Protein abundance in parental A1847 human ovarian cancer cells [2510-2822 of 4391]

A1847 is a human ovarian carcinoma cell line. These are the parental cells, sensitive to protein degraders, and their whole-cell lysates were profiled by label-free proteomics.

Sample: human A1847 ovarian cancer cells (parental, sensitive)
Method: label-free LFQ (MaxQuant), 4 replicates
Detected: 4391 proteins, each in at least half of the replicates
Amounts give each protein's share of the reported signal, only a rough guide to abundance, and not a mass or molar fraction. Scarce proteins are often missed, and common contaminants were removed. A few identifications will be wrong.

PACS1, Phosphofurin acidic cluster sorting protein 1 [Q6VY07]; 24 ppm
AP1S1, AP-1 complex subunit sigma-1A [P61966]; 24 ppm
SPC25, Kinetochore protein Spc25 [Q9HBM1]; 24 ppm
DHX29, ATP-dependent RNA helicase DHX29 [Q7Z478]; 24 ppm
TMCO1, Calcium load-activated calcium channel [Q9UM00]; 24 ppm
COX6C, Cytochrome c oxidase subunit 6C [P09669]; 24 ppm
CUL2, Cullin-2 [Q13617]; 24 ppm
FAM114A2, Protein FAM114A2 [Q9NRY5]; 24 ppm
TOE1, Target of EGR1 protein 1 [Q96GM8]; 24 ppm
CFAP298, Cilia- and flagella-associated protein 298 [P57076]; 24 ppm
DDX31, ATP-dependent DNA helicase DDX31 [Q9H8H2]; 24 ppm
GPX4, Phospholipid hydroperoxide glutathione peroxidase GPX4 [P36969]; 24 ppm
RNF214, RING finger protein 214 [Q8ND24]; 24 ppm
SRP19, Signal recognition particle 19 kDa protein [P09132]; 24 ppm
CARS2, Probable cysteine--tRNA ligase, mitochondrial [Q9HA77]; 24 ppm
REEP4, Receptor expression-enhancing protein 4 [Q9H6H4]; 24 ppm
MGLL, Monoglyceride lipase [Q99685]; 24 ppm
NOC4L, Nucleolar complex protein 4 homolog [Q9BVI4]; 24 ppm
FHOD1, FH1/FH2 domain-containing protein 1 [Q9Y613]; 24 ppm
ISOC1, Isochorismatase domain-containing protein 1 [Q96CN7]; 24 ppm
ARL6IP4, ADP-ribosylation factor-like protein 6-interacting protein 4 [Q66PJ3]; 24 ppm
AAK1, AP2-associated protein kinase 1 [Q2M2I8]; 24 ppm
SPECC1L, Cytospin-A [Q69YQ0]; 24 ppm
NCBP3, Nuclear cap-binding protein subunit 3 [Q53F19]; 24 ppm
MAP4K4, Mitogen-activated protein kinase kinase kinase kinase 4 [O95819]; 24 ppm
TBC1D24, TBC1 domain family member 24 [Q9ULP9]; 24 ppm
IGBP1, Immunoglobulin-binding protein 1 [P78318]; 24 ppm
URI1, Unconventional prefoldin RPB5 interactor 1 [O94763]; 24 ppm
TSC2, Tuberin [P49815]; 24 ppm
UFL1, E3 UFM1-protein ligase 1 [O94874]; 24 ppm
NOL3, Nucleolar protein 3 [O60936]; 24 ppm
DENR, Density-regulated protein [O43583]; 24 ppm
GPAA1, GPI-anchor transamidase component GPAA1 [O43292]; 24 ppm, found in 3 of 4
CCDC12, Coiled-coil domain-containing protein 12 [Q8WUD4]; 24 ppm
TMEM214, Transmembrane protein 214 [Q6NUQ4]; 24 ppm
MAPK14, Mitogen-activated protein kinase 14 [Q16539]; 24 ppm
GPN1, GPN-loop GTPase 1 [Q9HCN4]; 24 ppm
UBE2H, Ubiquitin-conjugating enzyme E2 H [P62256]; 24 ppm
DPP9, Dipeptidyl peptidase 9 [Q86TI2]; 24 ppm
SOWAHC, Ankyrin repeat domain-containing protein SOWAHC [Q53LP3]; 24 ppm
CISD2, CDGSH iron-sulfur domain-containing protein 2 [Q8N5K1]; 24 ppm
CDC42EP1, Cdc42 effector protein 1 [Q00587]; 23 ppm
ZC3H18, Zinc finger CCCH domain-containing protein 18 [Q86VM9]; 23 ppm
OSBPL3, Oxysterol-binding protein-related protein 3 [Q9H4L5]; 23 ppm
NOL7, U3 small nucleolar RNA-associated protein NOL7 [Q9UMY1]; 23 ppm
CAB39, Calcium-binding protein 39 [Q9Y376]; 23 ppm
THG1L, Probable tRNA(His) guanylyltransferase [Q9NWX6]; 23 ppm
PPP4R1, Serine/threonine-protein phosphatase 4 regulatory subunit 1 [Q8TF05]; 23 ppm
OTUD4, OTU domain-containing protein 4 [Q01804]; 23 ppm
LIMS1, LIM and senescent cell antigen-like-containing domain protein 1 [P48059]; 23 ppm
ZFYVE16, Zinc finger FYVE domain-containing protein 16 [Q7Z3T8]; 23 ppm
Q6ZSR9, Uncharacterized protein FLJ45252; 23 ppm
SCPEP1, Retinoid-inducible serine carboxypeptidase [Q9HB40]; 23 ppm
MRPL41, Large ribosomal subunit protein mL41 [Q8IXM3]; 23 ppm
LAMB1, Laminin subunit beta-1 [P07942]; 23 ppm
DAXX, Death domain-associated protein 6 [Q9UER7]; 23 ppm
MVD, Diphosphomevalonate decarboxylase [P53602]; 23 ppm
STK10, Serine/threonine-protein kinase 10 [O94804]; 23 ppm
NDUFB4, NADH dehydrogenase [ubiquinone] 1 beta subcomplex subunit 4 [O95168]; 23 ppm
QSOX2, Sulfhydryl oxidase 2 [Q6ZRP7]; 23 ppm
CDKN2AIPNL, CDKN2AIP N-terminal-like protein [Q96HQ2]; 23 ppm
ATP6V1H, V-type proton ATPase subunit H [Q9UI12]; 23 ppm
PPIE, Peptidyl-prolyl cis-trans isomerase E [Q9UNP9]; 23 ppm
ECE1, Endothelin-converting enzyme 1 [P42892]; 23 ppm
PUM3, Pumilio homolog 3 [Q15397]; 23 ppm
HEBP2, Heme-binding protein 2 [Q9Y5Z4]; 23 ppm
EMC7, Endoplasmic reticulum membrane protein complex subunit 7 [Q9NPA0]; 23 ppm
MFF, Mitochondrial fission factor [Q9GZY8]; 23 ppm, found in 3 of 4
UTP6, U3 small nucleolar RNA-associated protein 6 homolog [Q9NYH9]; 23 ppm
PHACTR4, Phosphatase and actin regulator 4 [Q8IZ21]; 23 ppm
DNPEP, Aspartyl aminopeptidase [Q9ULA0]; 23 ppm
UBA5, Ubiquitin-like modifier-activating enzyme 5 [Q9GZZ9]; 23 ppm
SMAP1, Stromal membrane-associated protein 1 [Q8IYB5]; 23 ppm
PRSS21, Testisin [Q9Y6M0]; 23 ppm
GOLGA2, Golgin subfamily A member 2 [Q08379]; 23 ppm
NUBP1, Cytosolic Fe-S cluster assembly factor NUBP1 [P53384]; 23 ppm
EMC8, ER membrane protein complex subunit 8 [O43402]; 23 ppm
SH3KBP1, SH3 domain-containing kinase-binding protein 1 [Q96B97]; 23 ppm
SNX8, Sorting nexin-8 [Q9Y5X2]; 23 ppm
RBM34, RNA-binding protein 34 [P42696]; 23 ppm
CT45A10/CT45A2/CT45A9/…, Cancer/testis antigen family 45 member A10 [P0DMU9]; 22 ppm
DAGLB, Diacylglycerol lipase-beta [Q8NCG7]; 22 ppm
EIF2B5, Translation initiation factor eIF2B subunit epsilon [Q13144]; 22 ppm
ACSF2, Medium-chain acyl-CoA ligase ACSF2, mitochondrial [Q96CM8]; 22 ppm
CRNKL1, Crooked neck-like protein 1 [Q9BZJ0]; 22 ppm
POLA2, DNA polymerase alpha subunit B [Q14181]; 22 ppm
RAP1A, Ras-related protein Rap-1A [P62834]; 22 ppm
RBM42, RNA-binding protein 42 [Q9BTD8]; 22 ppm
PELO, Protein pelota homolog [Q9BRX2]; 22 ppm
COMT, Catechol O-methyltransferase [P21964]; 22 ppm
SLC16A3, Monocarboxylate transporter 4 [O15427]; 22 ppm
HAGH, Hydroxyacylglutathione hydrolase, mitochondrial [Q16775]; 22 ppm
TRMT1, tRNA (guanine(26)-N(2))-dimethyltransferase [Q9NXH9]; 22 ppm
ARHGEF10, Rho guanine nucleotide exchange factor 10 [O15013]; 22 ppm
ZDHHC5, Palmitoyltransferase ZDHHC5 [Q9C0B5]; 22 ppm
NSDHL, Sterol-4-alpha-carboxylate 3-dehydrogenase, decarboxylating [Q15738]; 22 ppm
DHCR7, 7-dehydrocholesterol reductase [Q9UBM7]; 22 ppm
TRMT10C, tRNA methyltransferase 10 homolog C [Q7L0Y3]; 22 ppm
COL12A1, Collagen alpha-1(XII) chain [Q99715]; 22 ppm
MAP1S, Microtubule-associated protein 1S [Q66K74]; 22 ppm
SZRD1, SUZ RNA-binding domain-containing [Q7Z422]; 22 ppm
DNAJC11, DnaJ homolog subfamily C member 11 [Q9NVH1]; 22 ppm
MRPS35, Small ribosomal subunit protein mS35 [P82673]; 22 ppm
WDR4, tRNA (guanine-N(7)-)-methyltransferase non-catalytic subunit WDR4 [P57081]; 22 ppm
C2orf49, Ashwin [Q9BVC5]; 22 ppm
PLEKHA2, Pleckstrin homology domain-containing family A member 2 [Q9HB19]; 22 ppm
MRPL50, Large ribosomal subunit protein mL50 [Q8N5N7]; 22 ppm
RBM27, RNA-binding protein 27 [Q9P2N5]; 22 ppm
RANBP9, Ran-binding protein 9 [Q96S59]; 22 ppm
METTL3, N(6)-adenosine-methyltransferase catalytic subunit METTL3 [Q86U44]; 22 ppm
NDC1, Nucleoporin NDC1 [Q9BTX1]; 22 ppm
MRPL2, Large ribosomal subunit protein uL2m [Q5T653]; 22 ppm
C9orf78, Splicing factor C9orf78 [Q9NZ63]; 22 ppm
NFU1, NFU1 iron-sulfur cluster scaffold homolog, mitochondrial [Q9UMS0]; 22 ppm
YTHDC2, 3'-5' RNA helicase YTHDC2 [Q9H6S0]; 22 ppm
TERF2, Telomeric repeat-binding factor 2 [Q15554]; 22 ppm
NDE1, Nuclear distribution protein nudE homolog 1 [Q9NXR1]; 22 ppm
NFS1, Cysteine desulfurase [Q9Y697]; 22 ppm
DHX8, ATP-dependent RNA helicase DHX8 [Q14562]; 22 ppm
MRPS30, Large ribosomal subunit protein mL65 [Q9NP92]; 22 ppm
SRA1, Steroid receptor RNA activator 1 [Q9HD15]; 22 ppm
ASH2L, Set1/Ash2 histone methyltransferase complex subunit ASH2 [Q9UBL3]; 22 ppm
GLT8D1, Glycosyltransferase 8 domain-containing protein 1 [Q68CQ7]; 22 ppm
IWS1, Protein IWS1 homolog [Q96ST2]; 22 ppm
KIF22, Kinesin-like protein KIF22 [Q14807]; 22 ppm
IKBKB, Inhibitor of nuclear factor kappa-B kinase subunit beta [O14920]; 22 ppm
PIK3R4, Phosphoinositide 3-kinase regulatory subunit 4 [Q99570]; 22 ppm
PCID2, PCI domain-containing protein 2 [Q5JVF3]; 22 ppm
GCC2, GRIP and coiled-coil domain-containing protein 2 [Q8IWJ2]; 22 ppm
SMG8, Nonsense-mediated mRNA decay factor SMG8 [Q8ND04]; 22 ppm
WDR74, WD repeat-containing protein 74 [Q6RFH5]; 22 ppm, found in 3 of 4
BUD31, Protein BUD31 homolog [P41223]; 22 ppm
ABR, Active breakpoint cluster region-related protein [Q12979]; 21 ppm
NOCT, Nocturnin [Q9UK39]; 21 ppm
CLASP2, CLIP-associating protein 2 [O75122]; 21 ppm
TNS1, Tensin-1 [Q9HBL0]; 21 ppm
FNDC3A, Fibronectin type-III domain-containing protein 3A [Q9Y2H6]; 21 ppm
FTO, Alpha-ketoglutarate-dependent dioxygenase FTO [Q9C0B1]; 21 ppm
PEG10, Retrotransposon-derived protein PEG10 [Q86TG7]; 21 ppm
UBL7, Ubiquitin-like protein 7 [Q96S82]; 21 ppm
AAR2, Protein AAR2 homolog [Q9Y312]; 21 ppm
TMA16, Translation machinery-associated protein 16 [Q96EY4]; 21 ppm
RBM6, RNA-binding protein 6 [P78332]; 21 ppm
LARP4, La-related protein 4 [Q71RC2]; 21 ppm
SDCBP, Syntenin-1 [O00560]; 21 ppm
CNOT11, CCR4-NOT transcription complex subunit 11 [Q9UKZ1]; 21 ppm
RAB10, Ras-related protein Rab-10 [P61026]; 21 ppm
APOOL, MICOS complex subunit MIC27 [Q6UXV4]; 21 ppm
MRPL54, Large ribosomal subunit protein mL54 [Q6P161]; 21 ppm
EXOSC1, Exosome complex component CSL4 [Q9Y3B2]; 21 ppm
PLEKHA5, Pleckstrin homology domain-containing family A member 5 [Q9HAU0]; 21 ppm
CD276, CD276 antigen [Q5ZPR3]; 21 ppm
NOB1, RNA-binding protein NOB1 [Q9ULX3]; 21 ppm
TNS3, Tensin-3 [Q68CZ2]; 21 ppm
GPD2, Glycerol-3-phosphate dehydrogenase, mitochondrial [P43304]; 21 ppm
SEC11A, Signal peptidase complex catalytic subunit SEC11A [P67812]; 21 ppm
PAXIP1, PAX-interacting protein 1 [Q6ZW49]; 21 ppm
CTBP1, C-terminal-binding protein 1 [Q13363]; 21 ppm
NDUFAB1, Acyl carrier protein, mitochondrial [O14561]; 21 ppm
MCFD2, Multiple coagulation factor deficiency protein 2 [Q8NI22]; 21 ppm
TAP1, Antigen peptide transporter 1 [Q03518]; 21 ppm
ELMO2, Engulfment and cell motility protein 2 [Q96JJ3]; 21 ppm
HNRNPH2, Heterogeneous nuclear ribonucleoprotein H2 [P55795]; 21 ppm
RBM7, RNA-binding protein 7 [Q9Y580]; 21 ppm
PUDP, Pseudouridine-5'-phosphatase [Q08623]; 21 ppm
BAD, Bcl2-associated agonist of cell death [Q92934]; 21 ppm
TRIM32, E3 ubiquitin-protein ligase TRIM32 [Q13049]; 21 ppm
SENP3, Sentrin-specific protease 3 [Q9H4L4]; 21 ppm, found in 3 of 4
ZMPSTE24, CAAX prenyl protease 1 homolog [O75844]; 21 ppm
GDA, Guanine deaminase [Q9Y2T3]; 21 ppm
TXLNG, Gamma-taxilin [Q9NUQ3]; 21 ppm
LLGL1, Lethal(2) giant larvae protein homolog 1 [Q15334]; 21 ppm
QPRT, Nicotinate-nucleotide pyrophosphorylase [carboxylating] [Q15274]; 21 ppm
PTAR1, Protein prenyltransferase alpha subunit repeat-containing protein 1 [Q7Z6K3]; 21 ppm
GAA, Lysosomal alpha-glucosidase [P10253]; 21 ppm
MRPL15, Large ribosomal subunit protein uL15m [Q9P015]; 21 ppm
OCLN, Occludin [Q16625]; 21 ppm
RAD23A, UV excision repair protein RAD23 homolog A [P54725]; 20 ppm
RCL1, RNA 3'-terminal phosphate cyclase-like protein [Q9Y2P8]; 20 ppm
CLGN, Calmegin [O14967]; 20 ppm
PALLD, Palladin [Q8WX93]; 20 ppm
DBT, Lipoamide acyltransferase component of branched-chain alpha-keto acid dehydrogenase complex, mitochondrial [P11182]; 20 ppm
FAM83D, Protein FAM83D [Q9H4H8]; 20 ppm
UBFD1, Ubiquitin domain-containing protein UBFD1 [O14562]; 20 ppm
SCAF4, SR-related and CTD-associated factor 4 [O95104]; 20 ppm
PTGES2, Prostaglandin E synthase 2 [Q9H7Z7]; 20 ppm
THUMPD3, tRNA (guanine(6)-N(2))-methyltransferase THUMP3 [Q9BV44]; 20 ppm
NPC2, NPC intracellular cholesterol transporter 2 [P61916]; 20 ppm
NBN, Nibrin [O60934]; 20 ppm
NR2C2AP, Nuclear receptor 2C2-associated protein [Q86WQ0]; 20 ppm
THOC7, THO complex subunit 7 [Q6I9Y2]; 20 ppm
GRIPAP1, GRIP1-associated protein 1 [Q4V328]; 20 ppm
DNAJC3, DnaJ homolog subfamily C member 3 [Q13217]; 20 ppm
RAB3GAP2, Rab3 GTPase-activating protein non-catalytic subunit [Q9H2M9]; 20 ppm
KIN, DNA/RNA-binding protein KIN17 [O60870]; 20 ppm
WRNIP1, ATPase WRNIP1 [Q96S55]; 20 ppm
LAMP2, Lysosome-associated membrane glycoprotein 2 [P13473]; 20 ppm
GNAQ, Guanine nucleotide-binding protein G(q) subunit alpha [P50148]; 20 ppm
DDX28, Probable ATP-dependent RNA helicase DDX28 [Q9NUL7]; 20 ppm
EPDR1, Mammalian ependymin-related protein 1 [Q9UM22]; 20 ppm
EPPK1, Epiplakin [P58107]; 20 ppm
LRWD1, Leucine-rich repeat and WD repeat-containing protein 1 [Q9UFC0]; 20 ppm
FRYL, Protein furry homolog-like [O94915]; 20 ppm
CUL4B, Cullin-4B [Q13620]; 20 ppm
ABCF3, ATP-binding cassette sub-family F member 3 [Q9NUQ8]; 20 ppm
ASRGL1, Isoaspartyl peptidase/L-asparaginase [Q7L266]; 20 ppm
FAM241B, Protein FAM241B [Q96D05]; 20 ppm
PRAF2, PRA1 family protein 2 [O60831]; 20 ppm
TUBGCP2, Gamma-tubulin complex component 2 [Q9BSJ2]; 20 ppm
IBA57, Iron-sulfur cluster assembly factor IBA57, mitochondrial [Q5T440]; 20 ppm
RRP15, RRP15-like protein [Q9Y3B9]; 20 ppm
OTUD6B, Deubiquitinase OTUD6B [Q8N6M0]; 20 ppm, found in 3 of 4
MRPL9, Large ribosomal subunit protein bL9m [Q9BYD2]; 20 ppm
WAC, WW domain-containing adapter protein with coiled-coil [Q9BTA9]; 20 ppm
GSDMD, Gasdermin-D [P57764]; 20 ppm
UBQLN4, Ubiquilin-4 [Q9NRR5]; 20 ppm
CSK, Tyrosine-protein kinase CSK [P41240]; 20 ppm
NUP58, Nucleoporin p58/p45 [Q9BVL2]; 20 ppm
PBRM1, Protein polybromo-1 [Q86U86]; 20 ppm
AKAP8L, A-kinase anchor protein 8-like [Q9ULX6]; 20 ppm
TMED7, Transmembrane emp24 domain-containing protein 7 [Q9Y3B3]; 20 ppm
CHD8, Chromodomain-helicase-DNA-binding protein 8 [Q9HCK8]; 20 ppm
STARD13, StAR-related lipid transfer protein 13 [Q9Y3M8]; 20 ppm
ZC3H7A, Zinc finger CCCH domain-containing protein 7A [Q8IWR0]; 20 ppm
ALAD, Delta-aminolevulinic acid dehydratase [P13716]; 20 ppm
TP53BP2, Apoptosis-stimulating of p53 protein 2 [Q13625]; 20 ppm
SBF1, Myotubularin-related protein 5 [O95248]; 20 ppm
URB1, Nucleolar pre-ribosomal-associated protein 1 [O60287]; 20 ppm
LEMD3, Inner nuclear membrane protein Man1 [Q9Y2U8]; 20 ppm
CCDC51, Mitochondrial potassium channel [Q96ER9]; 20 ppm
CNOT7, CCR4-NOT transcription complex subunit 7 [Q9UIV1]; 20 ppm
TCF25, Ribosome quality control complex subunit TCF25 [Q9BQ70]; 19 ppm
UXS1, UDP-glucuronic acid decarboxylase 1 [Q8NBZ7]; 19 ppm
ARHGEF18, Rho guanine nucleotide exchange factor 18 [Q6ZSZ5]; 19 ppm
SNX27, Sorting nexin-27 [Q96L92]; 19 ppm
CDK11A/CDK11B, Cyclin-dependent kinase 11A [Q9UQ88]; 19 ppm
SLC35F2, Solute carrier family 35 member F2 [Q8IXU6]; 19 ppm
PSPH, Phosphoserine phosphatase [P78330]; 19 ppm
SMARCD2, SWI/SNF-related matrix-associated actin-dependent regulator of chromatin subfamily D member 2 [Q92925]; 19 ppm
UBXN7, UBX domain-containing protein 7 [O94888]; 19 ppm
BCL2L13, Bcl-2-like protein 13 [Q9BXK5]; 19 ppm
ALDH3A2, Aldehyde dehydrogenase family 3 member A2 [P51648]; 19 ppm
RLIG1, RNA ligase 1 [Q8N999]; 19 ppm
MRPL45, Large ribosomal subunit protein mL45 [Q9BRJ2]; 19 ppm
OXSM, 3-oxoacyl-[acyl-carrier-protein] synthase, mitochondrial [Q9NWU1]; 19 ppm
CBFB, Core-binding factor subunit beta [Q13951]; 19 ppm
ABHD12, Lysophosphatidylserine lipase ABHD12 [Q8N2K0]; 19 ppm
POLD3, DNA polymerase delta subunit 3 [Q15054]; 19 ppm
ANKRD17, Ankyrin repeat domain-containing protein 17 [O75179]; 19 ppm
IK, Protein Red [Q13123]; 19 ppm
TIMM22, Mitochondrial import inner membrane translocase subunit Tim22 [Q9Y584]; 19 ppm
TMEM209, Transmembrane protein 209 [Q96SK2]; 19 ppm
TIMELESS, Protein timeless homolog [Q9UNS1]; 19 ppm
PPFIBP1, Liprin-beta-1 [Q86W92]; 19 ppm
VPS36, Vacuolar protein-sorting-associated protein 36 [Q86VN1]; 19 ppm
FGF2, Fibroblast growth factor 2 [P09038]; 19 ppm
MAFF, Transcription factor MafF [Q9ULX9]; 19 ppm
NAA35, N-alpha-acetyltransferase 35, NatC auxiliary subunit [Q5VZE5]; 19 ppm
DNM1, Dynamin-1 [Q05193]; 19 ppm
CNOT2, CCR4-NOT transcription complex subunit 2 [Q9NZN8]; 19 ppm
NUDT9, ADP-ribose pyrophosphatase, mitochondrial [Q9BW91]; 19 ppm
TAOK1, Serine/threonine-protein kinase TAO1 [Q7L7X3]; 19 ppm
CDC20, Cell division cycle protein 20 homolog [Q12834]; 19 ppm
SLC4A1AP, Kanadaptin [Q9BWU0]; 19 ppm
NIF3L1, NIF3-like protein 1 [Q9GZT8]; 19 ppm
USP11, Ubiquitin carboxyl-terminal hydrolase 11 [P51784]; 19 ppm
HMCES, Abasic site processing protein HMCES [Q96FZ2]; 19 ppm
SNRPF, Small nuclear ribonucleoprotein F [P62306]; 19 ppm
WTAP, Pre-mRNA-splicing regulator WTAP [Q15007]; 19 ppm
UBE3A, Ubiquitin-protein ligase E3A [Q05086]; 19 ppm
OTULIN, Ubiquitin thioesterase otulin [Q96BN8]; 19 ppm
CTR9, RNA polymerase-associated protein CTR9 homolog [Q6PD62]; 19 ppm
DOHH, Deoxyhypusine hydroxylase [Q9BU89]; 19 ppm
POLR2I, DNA-directed RNA polymerase II subunit RPB9 [P36954]; 19 ppm
HIP1R, Huntingtin-interacting protein 1-related protein [O75146]; 19 ppm
RRAS2, Ras-related protein R-Ras2 [P62070]; 19 ppm
RTF2, Replication termination factor 2 [Q9BY42]; 19 ppm
RPL7L1, Ribosomal protein uL30-like [Q6DKI1]; 19 ppm
YBX2, Y-box-binding protein 2 [Q9Y2T7]; 19 ppm
SPAG7, Sperm-associated antigen 7 [O75391]; 19 ppm
HCCS, Holocytochrome c-type synthase [P53701]; 19 ppm
STAU2, Double-stranded RNA-binding protein Staufen homolog 2 [Q9NUL3]; 19 ppm
NCAPG2, Condensin-2 complex subunit G2 [Q86XI2]; 19 ppm
DGKA, Diacylglycerol kinase alpha [P23743]; 19 ppm
NAGA, Alpha-N-acetylgalactosaminidase [P17050]; 19 ppm, found in 3 of 4
CDC123, Translation initiation factor eIF2 assembly protein [O75794]; 19 ppm
NHP2, H/ACA ribonucleoprotein complex subunit 2 [Q9NX24]; 19 ppm
NUF2, Kinetochore protein Nuf2 [Q9BZD4]; 19 ppm
SLC38A5, Sodium-coupled neutral amino acid transporter 5 [Q8WUX1]; 19 ppm
ACTR1B, Beta-centractin [P42025]; 18 ppm, found in 3 of 4
CCS, Copper chaperone for superoxide dismutase [O14618]; 18 ppm
ISY1, Pre-mRNA-splicing factor ISY1 homolog [Q9ULR0]; 18 ppm
TRAPPC3, Trafficking protein particle complex subunit 3 [O43617]; 18 ppm
BCAT2, Branched-chain-amino-acid aminotransferase, mitochondrial [O15382]; 18 ppm
AAGAB, Alpha- and gamma-adaptin-binding protein p34 [Q6PD74]; 18 ppm
WBP2, WW domain-binding protein 2 [Q969T9]; 18 ppm
SDC4, Syndecan-4 [P31431]; 18 ppm
TTI1, TELO2-interacting protein 1 homolog [O43156]; 18 ppm
ASAP1, Arf-GAP with SH3 domain, ANK repeat and PH domain-containing protein 1 [Q9ULH1]; 18 ppm
AHCYL1, S-adenosylhomocysteine hydrolase-like protein 1 [O43865]; 18 ppm
CLPTM1L, Lipid scramblase CLPTM1L [Q96KA5]; 18 ppm
TGOLN2, Trans-Golgi network integral membrane protein 2 [O43493]; 18 ppm
ACTR10, Actin-related protein 10 [Q9NZ32]; 18 ppm
AP2S1, AP-2 complex subunit sigma [P53680]; 18 ppm
SPAG5, Sperm-associated antigen 5 [Q96R06]; 18 ppm
WDFY1, WD repeat and FYVE domain-containing protein 1 [Q8IWB7]; 18 ppm
RABGGTB, Geranylgeranyl transferase type-2 subunit beta [P53611]; 18 ppm
PRC1, Protein regulator of cytokinesis 1 [O43663]; 18 ppm
AIDA, Axin interactor, dorsalization-associated protein [Q96BJ3]; 18 ppm
RBM26, RNA-binding protein 26 [Q5T8P6]; 18 ppm
RNF114, E3 ubiquitin-protein ligase RNF114 [Q9Y508]; 18 ppm
PHLDA2, Pleckstrin homology-like domain family A member 2 [Q53GA4]; 18 ppm
PALM, Paralemmin-1 [O75781]; 18 ppm